Title: Large ribosomal subunit protein uL4m (Mrpl4), Rattus norvegicus

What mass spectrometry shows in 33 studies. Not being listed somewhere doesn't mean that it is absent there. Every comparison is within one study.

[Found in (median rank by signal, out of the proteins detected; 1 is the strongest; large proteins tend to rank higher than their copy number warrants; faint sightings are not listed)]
  atrial cardiomyocytes; #1100 of 4400 (1 study)
  left ventricle; #1400 of 5400 (1 study)
  right ventricle; #1500 of 5300 (1 study)
  INS-1E cells; #2200 of 10000 (1 study)
  kidney; #2300 of 7300 (3 studies, 1400 to 2500)
  right atrium; #2200 of 5700 (1 study)
  left atrium; #2200 of 5600 (1 study)
  heart left ventricle; #1800 of 3600 (2 studies, 1400 to 2200)
  heart; #2100 of 4600 (5 studies, 1700 to 2500)
  skeletal muscle; #1800 of 3400 (1 study)
  RCS cells; #1900 of 3400 (1 study)
  primitive heart tube; #2800 of 7100 (1 study)
  oligodendrocyte precursor cells; #2000 of 3400 (1 study)
  kidney tubules; #2600 of 5900 (1 study)
  testis; #2500 of 5600 (1 study)
  liver; #2300 of 4600 (3 studies, 1700 to 2600)
  NR8383 cells; #2700 of 6000 (1 study)
  cultured neuronal cells; #2800 of 6300 (1 study)
  heart primordium; #3000 of 7200 (1 study)
  INS-1 cells; #2600 of 5000 (1 study)
  spinal cord; #3100 of 6700 (2 studies, 2400 to 3800)
  bone marrow mesenchymal stromal cells; #3600 of 7300 (1 study)
  cardiomyocytes; #3000 of 4700 (2 studies, 2700 to 3200)
  cortical neurons; #3200 of 4700 (1 study)
  hippocampus; #4300 of 8000 (3 studies, 3300 to 5800)
  glomerulus; #3900 of 6200 (1 study)
  frontal cortex; #4300 of 6700 (1 study)
  lung; #4800 of 7600 (2 studies, 3500 to 6000)

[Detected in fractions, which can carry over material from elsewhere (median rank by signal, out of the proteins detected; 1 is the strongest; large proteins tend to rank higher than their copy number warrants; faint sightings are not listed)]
  INS-1E cells, membranes; #1000 of 9300 (1 study)
  liver, microsomes; #1300 of 5400 (1 study)
  INS-1E cells, nucleus; #1800 of 9300 (1 study)

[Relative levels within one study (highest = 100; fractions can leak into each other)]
  left ventricle 100, right ventricle 96, right atrium 42, left atrium 37
  kidney 100, skeletal muscle 56, testis 41, lung 22
  fractions of INS-1E cells: membranes 100, nucleus 64, whole 40

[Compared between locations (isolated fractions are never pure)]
  membrane fraction vs total lysate — Rattus norvegicus INS-1E cells — 2.1x higher (n=3)
  left atrium vs left ventricle — heart tissue of rats — 2.5x lower (n=3)
  lung vs kidney — Rattus norvegicus — 4.8x lower (n=4)
  right atrium vs right ventricle — heart tissue of rats — 2.1x lower (n=3)
  leg muscle vs kidney — Rattus norvegicus — 1.6x lower (n=4)
  testis vs kidney — Rattus norvegicus — 2.4x lower (n=4)